MET16 (Phosphoadenosine phosphosulfate reductase), Saccharomyces cerevisiae [P18408]

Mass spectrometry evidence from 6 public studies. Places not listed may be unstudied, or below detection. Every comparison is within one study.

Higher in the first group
  nitrogen limitation (C/N 30) vs carbon limitation [Saccharomyces cerevisiae chemostat cultures at dilution rate 0.2 per hour]: 1.6x (n=2)
  nitrogen limitation (C/N 50) vs carbon limitation [Saccharomyces cerevisiae chemostat cultures at dilution rate 0.2 per hour]: 1.5x (n=2)
  nitrogen limitation (C/N 115) vs carbon limitation [Saccharomyces cerevisiae chemostat cultures at dilution rate 0.2 per hour]: 1.9x (n=2)
  2 h recovery vs YPE growth, wild type [Saccharomyces cerevisiae cells]: 8x (n=3)
  PMR1 deletion vs wild type [Saccharomyces cerevisiae cells grown on synthetic minimal glucose medium for 24 h]: 1.4x (n=3)
  desiccated and rehydrated soluble fraction vs total lysate [clarified lysate of Saccharomyces cerevisiae BY4742 cells from log-phase culture]: 1.6x (n=3)

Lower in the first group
  atg13 deletion vs wild type, both under nitrogen starvation [Saccharomyces cerevisiae W303-derived yeast cells]: 1.7x (n=3)
  oleate vs glucose as carbon source [whole cells of Saccharomyces cerevisiae strain BY4741]: quantified only in glucose (n=4)